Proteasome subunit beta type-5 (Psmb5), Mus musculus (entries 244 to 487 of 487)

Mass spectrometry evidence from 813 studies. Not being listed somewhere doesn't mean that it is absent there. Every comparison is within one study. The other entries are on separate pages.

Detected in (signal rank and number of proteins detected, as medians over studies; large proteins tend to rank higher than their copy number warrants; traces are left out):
• lacrimal gland | no. 810 of 1500 (1 study)
• brain endothelial cells | no. 1400 of 4300 (5 studies, 1100 to 1600)
• subcutaneous adipose tissue | no. 1700 of 6200 (2 studies, 1000 to 2400)
• astrocytes | no. 1800 of 6800 (2 studies, 1300 to 2300)
• kidney (Mus musculus with Mouse kidney parvovirus) | no. 1000 of 2100 (1 study)
• full-grown oocytes | no. 1200 of 3200 (2 studies, 1000 to 1500)
• small mesenteric artery | no. 720 of 1100 (1 study)
• caudate putamen | no. 840 of 1500 (1 study)
• Th17 cells | no. 1200 of 3100 (1 study)
• blood myeloid cells | no. 1700 of 6000 (1 study)
• visceral adipose tissue | no. 1800 of 6300 (2 studies, 950 to 2600)
• synovial fluid cells | no. 1200 of 3100 (1 study)
• medial forebrain bundle | no. 860 of 1500 (1 study)
• Paneth cells (Mus musculus with Salmonella enterica) | no. 1500 of 4600 (1 study)
• cochlea | no. 810 of 1300 (1 study)
• nucleus accumbens | no. 940 of 1700 (4 studies, 820 to 1000)
• submandibular gland | no. 1400 of 3900 (1 study)
• Paneth cells | no. 1600 of 4600 (1 study)
• tendon | no. 1400 of 3600 (1 study)
• activated splenocytes | no. 1700 of 5000 (1 study)
• Purkinje cells | no. 1200 of 2600 (1 study)
• aortic root | no. 1200 of 2400 (1 study)
• osteoclasts | no. 1400 of 3400 (1 study)
• sublingual gland | no. 1500 of 3900 (1 study)
• lymph node T cells | no. 2000 of 7000 (1 study)
• primary hepatocytes | no. 1700 of 4900 (2 studies, 800 to 2600)
• ML-1 cells | no. 2100 of 7000 (1 study)
• gonadal white adipocytes | no. 2200 of 7600 (1 study)
• urine | no. 1100 of 2000 (1 study)
• Hoxb8-derived macrophages | no. 1800 of 5100 (2 studies, 870 to 2800)
• preCFU-E bone marrow progenitors | no. 1700 of 4400 (1 study)
• activated B cells | no. 2400 of 7800 (2 studies, 1600 to 3100)
• cerebrospinal fluid | no. 1200 of 1800 (1 study)
• kidney cortex | no. 1100 of 1700 (1 study)
• glomerular endothelial cells | no. 1800 of 4000 (1 study)
• bone marrow-derived macrophages | no. 2100 of 5600 (10 studies, middle half 1900 to 2300)
• Th2 cells | no. 2400 of 7200 (2 studies, 920 to 3900)
• bone marrow neutrophils | no. 1800 of 3800 (2 studies, 1200 to 2400)
• small intestine epithelium | no. 1900 of 4200 (2 studies, 700 to 3100)
• Hoxb8-derived neutrophils | no. 1800 of 3900 (1 study)
• microglia | no. 2400 of 6100 (8 studies, middle half 1700 to 3200)
• KPK cells | no. 1800 of 3700 (1 study)
• gastric epithelial cells | no. 2100 of 4400 (1 study)
• macrophages | no. 2300 of 5500 (2 studies)
• cortical GFP-negative cells | no. 2000 of 3900 (2 studies, 1500 to 2400)
• pelvis | no. 2600 of 6100 (1 study)
• calvaria | no. 2300 of 4600 (1 study)
• KP-1 cells | no. 2100 of 3600 (1 study)
• thymus | no. 3100 of 7900 (2 studies, 2400 to 3800)
• B cells | no. 3000 of 6900 (3 studies, 1300 to 4600)
• mast cells | no. 3000 of 6600 (1 study)
• forearm bone | no. 3000 of 6400 (1 study)
• Hoxb8 progenitor cells | no. 2600 of 4800 (1 study)
• fetal liver HSPCs | no. 2300 of 3800 (1 study)
• lineage-negative bone marrow cells | no. 2400 of 4000 (1 study)
• bone marrow pro/pre-B cells | no. 2500 of 4200 (1 study)
• mammary xenograft tumor (Homo sapiens with Mus musculus) | no. 3500 of 8100 (1 study)
• hematopoietic progenitor cells | no. 3300 of 6600 (1 study)
• CD4+ T cells | no. 3500 of 7200 (4 studies, 3000 to 4800)
• liver sinusoidal endothelial cells | no. 3300 of 6500 (1 study)
• femur | no. 3200 of 6200 (1 study)
• peritoneal macrophages | no. 3500 of 6800 (1 study)
• bone marrow inflammatory monocytes | no. 3500 of 6700 (1 study)
• colon epithelium (Mus musculus with Citrobacter rodentium) | no. 3400 of 6300 (1 study)
• natural killer cells | no. 3100 of 4600 (2 studies, 3000 to 3200)
• splenic red pulp macrophages | no. 3700 of 6400 (1 study)
• naive CD4+ T cells | no. 3100 of 4500 (1 study)
• cytotoxic T cells | no. 3600 of 6000 (3 studies, 3200 to 4300)
• γδT17 cells | no. 4000 of 6100 (1 study)
• hippocampal graft (Homo sapiens with Mus musculus) | no. 4700 of 7600 (1 study)
• spinal cord macrophages | no. 5200 of 8400 (1 study)

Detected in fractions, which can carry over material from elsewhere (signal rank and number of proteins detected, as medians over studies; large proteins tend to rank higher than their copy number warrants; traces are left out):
• testis, extracellular vesicles | no. 12 of 500 (1 study)
• SCLC cells, extracellular vesicles | no. 59 of 2300 (1 study)
• cortical cultures, culture medium (Mus musculus with Human alphaherpesvirus 1) | no. 63 of 2600 (1 study)
• cortical cultures, culture medium | no. 66 of 2500 (1 study)
• cortical neurons, membranes | no. 82 of 1900 (1 study)
• MIN6 cells, culture medium | no. 79 of 1100 (1 study)
• neocortex, 80S ribosomes | no. 120 of 2200 (1 study)
• brain endothelial cells, extracellular vesicles | no. 210 of 4900 (1 study)
• C2C12 cells, nucleus | no. 230 of 5800 (1 study)
• primary neurons, culture medium | no. 69 of 470 (1 study)
• hippocampus, cytosol | no. 300 of 7800 (1 study)
• embryonic tissues, ribosomes | no. 85 of 570 (1 study)
• cerebral cortex, cytosol | no. 320 of 8200 (1 study)
• stem cells, chromatin | no. 260 of 4300 (1 study)
• small intestinal epithelial cells, cytosol | no. 290 of 4900 (1 study)
• brain, extracellular vesicles | no. 200 of 2100 (3 studies, 130 to 490)
• neocortex, polysomes | no. 200 of 2000 (1 study)
• small intestine, extracellular vesicles | no. 140 of 900 (1 study)
• C2C12 myotubes, culture medium | no. 160 of 1200 (1 study)
• forebrain, ribosome-enriched fraction | no. 92 of 400 (1 study)
• pancreas, soluble fraction | no. 300 of 4000 (1 study)
• astrocytes, culture medium | no. 280 of 3400 (1 study)
• embryonic fibroblasts, culture medium | no. 240 of 2300 (2 studies, 230 to 250)
• mesothelial cells, cytosol | no. 340 of 4200 (1 study)
• C2C12 cells, extracellular vesicles | no. 120 of 540 (1 study)
• embryonic stem cells, cytosol | no. 310 of 3300 (1 study)
• hepatic stellate cells, cytosol | no. 310 of 3100 (1 study)
• cancer-associated fibroblasts, culture medium | no. 340 of 3400 (1 study)
• Melan-a cells, culture medium | no. 170 of 850 (1 study)
• cortical neuron soma, soma | no. 440 of 5800 (1 study)
• embryonic fibroblasts, cytoplasm | no. 260 of 2000 (1 study)
• brain microvessels, microvascular fragments | no. 570 of 9100 (1 study)
• frontal cortex, synaptosomes | no. 330 of 3000 (1 study)
• cortical neuron neurites, neurites | no. 420 of 4500 (1 study)
• embryonic stem cells, nucleus | no. 440 of 4200 (1 study)
• C2C12 cells, cytoplasm | no. 580 of 6900 (1 study)
• embryonic stem cells, ribosome-associated proteins | no. 190 of 730 (1 study)
• skeletal muscle, insoluble fraction | no. 300 of 1800 (1 study)
• embryonic stem cells, ribosome pellet | no. 190 of 730 (1 study)
• bone marrow neutrophils, neutrophil extracellular traps (Mus musculus with SFTS virus) | no. 460 of 4200 (1 study)
• Tm1 cells, culture medium | no. 220 of 940 (1 study)
• 9091 pancreatic cancer cells, culture medium | no. 380 of 2700 (1 study)
• skeletal muscle, cytosol | no. 280 of 1500 (1 study)
• liver, extracellular vesicles | no. 280 of 1400 (1 study)
• pancreatic cancer cells, culture medium | no. 400 of 2800 (1 study)
• adipocytes, extracellular vesicles | no. 250 of 1000 (1 study)
• testis, 80S ribosomes | no. 290 of 1400 (1 study)
• macrophages, ribosomes | no. 300 of 1400 (1 study)
• retina photoreceptor segments, photoreceptor segments | no. 440 of 3000 (1 study)
• hepatocytes, culture medium | no. 300 of 1400 (1 study)
• heart left ventricle, soluble fraction | no. 620 of 5500 (1 study)
• gastrocnemius muscle, soluble fraction | no. 550 of 4300 (1 study)
• embryonic fibroblasts, chromatin gradient fraction 2 | no. 390 of 1900 (1 study)
• placenta, extracellular vesicles | no. 310 of 1200 (1 study)
• retina outer nuclear layer, outer nuclear layer | no. 510 of 3200 (1 study)
• gonadal white adipocytes, culture medium | no. 790 of 6900 (1 study)
• lung, extracellular vesicles | no. 500 of 2600 (1 study)
• liver, cytoplasm | no. 810 of 6600 (1 study)
• cerebral cortex, synaptosomes | no. 810 of 6400 (2 studies, 780 to 840)
• Neuro-2a cells, soluble fraction | no. 360 of 1300 (1 study)
• primary myoblasts, cytoplasm | no. 640 of 3800 (1 study)
• brain endothelial cells, culture medium | no. 490 of 2000 (1 study)
• hippocampus, synaptosomes | no. 880 of 6400 (2 studies, 750 to 1000)
• striatum, synaptic membranes | no. 540 of 2400 (1 study)
• embryonic fibroblasts, membranes | no. 690 of 3700 (1 study)
• liver, membranes | no. 700 of 3500 (1 study)
• dental epithelium, nucleus | no. 550 of 2000 (1 study)
• tail tendon, soluble fraction | no. 630 of 2600 (1 study)
• 8661 pancreatic cancer cells, culture medium | no. 640 of 2600 (1 study)
• skeletal muscle, soluble fraction | no. 710 of 3100 (1 study)
• liver, post-nuclear supernatant | no. 820 of 3800 (1 study)
• bone marrow neutrophils, neutrophil extracellular traps | no. 930 of 4600 (1 study)
• small intestinal epithelial cells, membranes | no. 1100 of 6400 (1 study)
• retina, membranes | no. 1000 of 4200 (1 study)
• heart, membranes | no. 1100 of 4900 (1 study)
• striatum, synaptosomes | no. 1600 of 7800 (1 study)
• cerebral cortex, synaptoneurosomes | no. 1700 of 8600 (1 study)
• mesothelial cells, membranes | no. 1700 of 6000 (1 study)
• bone marrow, cytoplasm | no. 2100 of 8000 (1 study)

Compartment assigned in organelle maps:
• cytosol | RAW264.7 cells
• proteasome | E14TG2a cells

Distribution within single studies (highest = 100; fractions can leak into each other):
• blastocyst 100, morula 82, metaphase II oocytes 58, germinal vesicle oocytes 54, down to 2-cell embryo 44
• podocytes 100, mesangial cells 42, glomerular endothelial cells 24
• lung 100, kidney 32, spleen 5, thymus 4
• cultured microglia 100, BV-2 cells 67, microglia 35
• skeletal muscle 100, heart 95, brain 79, large intestine 66, down to small intestine 17
• dorsal root ganglion 100, paw skin 90, dorsal spinal cord 82, sciatic nerve 36
• fractions of neural stem cells: cytosol 100, whole 44, nucleus 8
• fractions of 4T1 cells: 2800 g pellet 100, small extracellular vesicles 54, large extracellular vesicles 49, motile vesicles 31, down to blebbisomes 20

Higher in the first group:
• low-quality vs standard-quality feeder layer, medium at 16 h — conditioned medium of lethally irradiated mouse 3T3-J2 fibroblast feeder cells — 1.7x (n=3)
• obese vs lean mice, SEC-isolated AdEVs — adipocyte-derived extracellular vesicles from epididymal white adipose tissue of male C57BL/6J mice, isolated by size-exclusion chromatography — 1.9x (n=4)
• LPS + IL-4 stimulation vs naive — primary B cells from mouse lymph nodes, activated in culture — 7.3x (n=3)
• activated vs naive — primary B cells from mouse lymph nodes — 12x (n=3)
• LPS and IL-4 (24 h) vs naive — CD19+ B cells sorted from lymph nodes of adult C57BL/6 mice — 3.9x (n=3)
• anti-CD40 (40 h) vs naive — B cells purified from lymph nodes of adult C57BL/6 mice — 2.7x (n=3)
• anti-CD40 + IL-4 (40 h) vs naive — B cells purified from lymph nodes of adult C57BL/6 mice — 2x (n=3)
• anti-IgM (40 h) vs naive — B cells purified from lymph nodes of adult C57BL/6 mice — 5.2x (n=3)
• anti-IgM + anti-CD40 (40 h) vs naive — B cells purified from lymph nodes of adult C57BL/6 mice — 4x (n=3); this study has 2 more such comparisons
• blastocyst vs full-grown oocyte — blastocysts from C57BL/6J female x PWK/PhJ male mice, cultured in vitro from 8-cell embryos vs full-grown oocytes of C57BL/6J female mice — 1.7x (n=2)
• Compound 27 Elovl1 inhibitor (7 days) vs vehicle — membrane fraction of bone marrow cells from INR leukemic mice co-cultured with bone marrow endothelial cells — 1.6x (n=3)
• CD3/CD28 activation for 24 h vs non-stimulated, empty vector — primary CD4+ T cells from mice transduced with an empty vector — 2.1x (n=4)
• CD3/CD28 activation for 48 h vs non-stimulated, empty vector — primary CD4+ T cells from mice transduced with an empty vector — 1.6x (n=4)
• CD3/CD28 stimulation for 48 h vs not stimulated, Foxk1 knockout — CD8+ T cells from wild-type mice — 13x (n=4)
• ZNG1 mutant vs wild type, both with Beng50 — cultured mouse cells with mutant ZNG1 vs cultured mouse cells with wild-type ZNG1 — 1.5x (n=4)
• 72 h vs 0 h — mouse embryonic stem cell-derived gastruloids — 1.6x (n=3)
• 96 h vs 0 h — mouse embryonic stem cell-derived gastruloids — 1.6x (n=3)
• 120 h vs 0 h — mouse embryonic stem cell-derived gastruloids — 1.7x (n=3)
• medium from Atg7 knockout adipocytes vs medium from wild type adipocytes, both on high-fat diet — medium conditioned for 24 h by gonadal white adipose tissue adipocytes from high-fat-diet-fed mice — 1.8x (n=4)
• Bud23 knockout (Mck-Cre) vs Cre-negative littermate control — hearts of 26-day-old Bud23 fl/fl mice — 1.8x (n=3)
• day 4 neutrophils vs day 0 progenitors, control cells — neutrophils differentiated from mouse Hoxb8 cells for 4 days vs mouse Hoxb8 cell-derived progenitors, before differentiation — 1.9x (n=3)
• postnatal day 1 vs embryonic day 15.5, wild type — whole lenses of postnatal day 1 C57BL/6J mice vs whole lenses of embryonic day 15.5 C57BL/6J mice — 1.4x (n=3)
• postnatal day 30 vs postnatal day 1, wild type — whole lenses of postnatal day 30 C57BL/6J mice vs whole lenses of postnatal day 1 C57BL/6J mice — 1.3x (n=3)
• lanifibranor (30 mg/kg, 21 days) vs vehicle — liver of female Lal-/- (lysosomal acid lipase-deficient) mice — 2.2x (n=4)
• IgE, IL-4 and IL-33 vs untreated — cultured primary mouse mast cells — 2x (n=4)
• CpG vs mock — MutuDC dendritic cell line from mouse — 8.7x (n=3)
• beta-cell Vps41 knockout vs floxed control — pancreatic islets of female mice — 1.6x (n=3)
• cold (5 °C) vs thermoneutral (30 °C), 3 weeks — subcutaneous white adipose tissue of male C57BL/6J mice — 2.3x (n=5)

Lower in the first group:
• obese vs lean mice, ultracentrifugation-isolated AdEVs — adipocyte-derived extracellular vesicles from epididymal white adipose tissue of male C57BL/6J mice, isolated by ultracentrifugation — 2.4x (n=4)
• 12 days after Trypanosoma brucei brucei infection vs before infection, in control Black mice — blood plasma of C57BL/6 (Black) mice — 6.1x (n=3)
• 12 days after Trypanosoma brucei brucei infection vs before infection, in haptoglobin-knockout mice — blood plasma of haptoglobin-knockout mice — 3.3x (n=3)
• 3 months vs 1 month old, wild type — crude synaptic vesicle fraction from brains of mice — 1.7x (n=3)
• high-fat diet vs normal chow diet — interscapular brown adipose tissue of mice — 1.3x (n=4)
• 12 weeks high-fat diet vs chow diet, in wild type — brown adipose tissue of mice — 1.9x (n=4)
• PD184352 (2 uM) vs no inhibitor, both GP33-stimulated for 24 h — CD8 T cells sorted from lymph nodes of P14 TCR-transgenic mice after in vitro peptide stimulation — 3.2x (n=3)
• DSS-induced colitis vs healthy control — colon of adult C57BL/6 mice — 1.6x (n=2)
• Citrobacter rodentium infection (14 days) vs uninfected, in epithelial Dhps-deleted mice — isolated colonic epithelial cells of mice — 2.3x (n=3)
• wild-type C. rodentium-attached cells (6 dpi) vs uninfected — EpCAM+ colonic epithelial cells sorted from distal colon of C57BL/6 mice — 1.4x (n=3)
• CRM12 C. rodentium-attached cells (6 dpi) vs uninfected — EpCAM+ colonic epithelial cells sorted from distal colon of C57BL/6 mice — 1.3x (n=3)
• CYLD-deficient vs wild-type, day 3 of reprogramming — mouse embryonic fibroblasts and early iPSC colonies during reprogramming with Yamanaka factors — 1.5x (n=3)
• CYLD-deficient vs wild-type, day 4 of reprogramming — mouse embryonic fibroblasts and early iPSC colonies during reprogramming with Yamanaka factors — 2.4x (n=3)
• 8 weeks high-fat diet vs 8 weeks regular chow — epididymal visceral white adipose tissue of mice — 3.2x (n=5)
• Coxiella burnetii infection vs uninfected — extracellular vesicles from J774 mouse macrophage cultures — 1.6x
• unilateral ureteral obstruction vs sham operation — kidney of adult mice — 3.3x (n=5)
• CGI-58 ASO vs control ASO, both on CDAHFD — liver of mice fed a choline-deficient, L-amino acid-defined, high-fat diet — 2.1x (n=6)
• hepatocyte Tsc1 knockout vs wild type — livers of adult female mice after 24 h fasting — 1.3x (n=4)
• hepatocyte Tsc1 knockout with RagA GTP vs wild type — livers of adult female mice after 24 h fasting — 1.4x (n=4)
• hepatocyte-specific Atg7 knockout vs control — cytoplasmic fraction of livers from 3-month-old C57BL/6 mice — 2.8x
• C26 tumour-bearing cachexia vs PBS control, both vehicle-treated — liver of adult male CD2F1 mice — 1.5x (n=4)
• Psmb7 knockout vs ROSA control knockout, untreated — RAW264.7-Dox-Cas9 mouse macrophage cells with Cas9 induced by doxycycline — 2x (n=3)
• Psmb7 knockout vs ROSA control knockout, both stimulated with LPS — RAW264.7-Dox-Cas9 mouse macrophage cells with Cas9 induced by doxycycline — 1.6x (n=3)
• LPS vs untreated, in ROSA control knockout cells — RAW264.7-Dox-Cas9 mouse macrophage cells with Cas9 induced by doxycycline — 1.6x (n=3)
• zygotene vs leptotene spermatocytes — sorted male germ cells from mouse testis — 2x (n=3)
• 4 weeks vs 1 week of age — spleen of C57BL/6J mice — 2.7x (n=10)
• 8 weeks vs 4 weeks of age — spleen of C57BL/6J mice — 1.8x (n=10)
• smooth muscle-specific LRP1 knockout vs wild type — superior mesenteric artery of 14-week-old mice — 2.4x (n=4)
• female vs male, in aged mice — tear fluid of C57BL/6 mice — 1.6x (n=9)

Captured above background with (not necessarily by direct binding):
• anti-EZH2 pull-down vs IgG control — immunoprecipitates from the cytoplasmic fraction of mouse B16 melanoma cells — 2.5x (n=3)
• doxycycline-induced V2 complementation vs no doxycycline — BiCAP GFP-trap pull-downs of FAM134B1-Venus fragment complexes from C2C12 myotubes — 2.7x (n=4)
• FAM134B1/FAM134B2 complex pull-down vs uninduced control — BiCAP GFP-trap pull-downs of FAM134B1-Venus fragment complexes from C2C12 myotubes — 2.2x (n=4)
• light irradiation (50 mA) vs 0 mA — biotin-labeled proteins enriched from mouse cerebellum after in vivo photo-proximity labeling with GRID2 nanobody Nb381-DBF and labeling reagent 2 — 2.2x (n=2)
• wild-type bait pull-down vs control pull-down — affinity pull-downs from cultured mouse cells — 2x (n=3)
• FLAG-Eif4a2 PTC pull-down vs empty FLAG vector — anti-FLAG pull-downs from Eif4a2-knockout mouse embryonic stem cells — 3.8x (n=3)
• RACK2 pull-down vs beads without RACK2 — pull-downs with avidin beads from mouse liver lysate — 42x (n=2)
• anti-TBL1XR1 pull-down vs anti-FLAG control pull-down — anti-TBL1XR1 pull-downs from mouse MIN6 insulinoma cells vs anti-FLAG control pull-downs from mouse MIN6 insulinoma cells — 2.7x (n=4)
• wild-type Cplx4 peptide pull-down vs SNARE-binding-deficient mutant Cplx4 peptide pull-down — Cplx4 peptide affinity purifications from detergent extracts of adult mouse retina — 2x (n=6, technical repeats)
• R3 peptide pull-down vs A3 control peptide pull-down — pull-downs with biotinylated peptides from sciatic nerve axoplasm of mice — quantified only in R3 peptide (n=3)
• R4 peptide pull-down vs N4 control peptide pull-down — pull-downs with biotinylated peptides from sciatic nerve axoplasm of mice — quantified only in R4 peptide (n=3)

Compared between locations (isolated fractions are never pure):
• MoVes vs large EVs — extracellular vesicles from mouse 4T1 breast cancer cells — 1.7x lower (n=3)
• brain capillary fraction vs whole brain lysate — Mus musculus — 3.6x lower (n=4)
• isolated brain endothelial cells vs full brain tissue — Mus musculus — 3.2x lower (n=4)
• cerebellum vs frontal cortex — Mus musculus — 1.6x lower (n=8)
• GFP-positive interneurons vs GFP-negative cells, both from sham mice — Mus musculus — 1.7x higher (n=6)
• GFP-positive interneurons vs GFP-negative cells, both sham — Mus musculus — 1.8x higher (n=6)
• lobule layer 8 vs lobule layer 1 — hepatocytes sorted by CD73 and E-cadherin from mouse liver — 1.8x lower (n=5)
• pericentric heterochromatin vs whole nuclei, liver — Mus musculus liver — quantified only in liver nuclei (n=3)
• lung vs kidney — Mus musculus — 2.5x higher (n=3)
• mesangial cells vs endothelial cells — Mus musculus — 1.8x higher (n=5)
• nucleus vs whole cell input — mouse neural stem cells — 5.3x lower (n=4)
• nucleus vs cytosol — mouse neural stem cells — 12x lower (n=4)
• podocytes vs endothelial cells — Mus musculus — 4.2x higher (n=5)
• preCFU-E vs preMegE, both wild type — Mus musculus — 6.8x higher (n=3)
• tendon vs central muscle — soleus muscle of mice, dissected into parts — 2.9x higher (n=4)
• tendon vs muscle-tendon junction — soleus muscle of mice, dissected into parts — 3.5x higher (n=4)